# SOT17 (Cytosolic sulfotransferase 17), Arabidopsis thaliana

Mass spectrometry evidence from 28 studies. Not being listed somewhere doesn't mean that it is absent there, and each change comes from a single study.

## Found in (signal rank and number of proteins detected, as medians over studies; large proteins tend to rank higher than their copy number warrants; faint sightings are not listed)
- seedling; rank 1100 of 4500 (8 studies, middle half 1000 to 1600)
- whole plant; rank 1800 of 4600 (5 studies, 540 to 2800)
- leaf; rank 1600 of 3200 (6 studies, 980 to 2000)
- root; rank 2400 of 5700 (4 studies, 2000 to 4800)
- rosette; rank 2200 of 4600 (2 studies, 2000 to 2400)
- shoot; rank 2300 of 4400 (5 studies, 1800 to 3700)
- leaf epidermis (Arabidopsis thaliana with Fusarium graminearum); rank 2200 of 3600 (1 study)

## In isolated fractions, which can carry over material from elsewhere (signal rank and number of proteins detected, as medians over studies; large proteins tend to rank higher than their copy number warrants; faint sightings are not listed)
- chloroplasts; rank 980 of 3700 (1 study)

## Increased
- simultaneous copper and iron deficiency vs control, in rosette leaves of hydroponically grown Arabidopsis thaliana Col-0 plants: 1.6-fold (n=4)
- proUBQ10::sfGFP-MfnG (OMY-producing) vs wild type, in roots of 14-day-old Arabidopsis thaliana seedlings grown on MS Gelzan plates: 1.8-fold (n=3)
- proUBQ10::sfGFP-MfnG (OMY-producing) vs wild type, in shoots of 14-day-old Arabidopsis thaliana seedlings grown on MS Gelzan plates: 1.9-fold (n=3)
- nitrogen starvation vs control with nitrogen, in Arabidopsis thaliana Col-0 plants: 1.7-fold (n=4)
- nitrogen starvation vs control with nitrogen, in atg5 knockout, in Arabidopsis thaliana plants: 1.6-fold (n=4)

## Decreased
- carbon starvation vs control with carbon, in Arabidopsis thaliana Col-0 plants: 1.9-fold (n=4)

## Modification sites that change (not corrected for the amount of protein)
- K251 ubiquitination (K-ε-GG) (Q9FZ80): dexamethasone (10 µM, 6 h, VND7 induction) vs mock, in VND7-VP16-GR line, in 10-day-old Arabidopsis thaliana seedlings: 1.6-fold lower (n=4)
- K345 ubiquitination (K-ε-GG) (Q9FZ80): dexamethasone (10 µM, 6 h, VND7 induction) vs mock, in VND7-VP16-GR line, in 10-day-old Arabidopsis thaliana seedlings: 1.9-fold lower (n=4)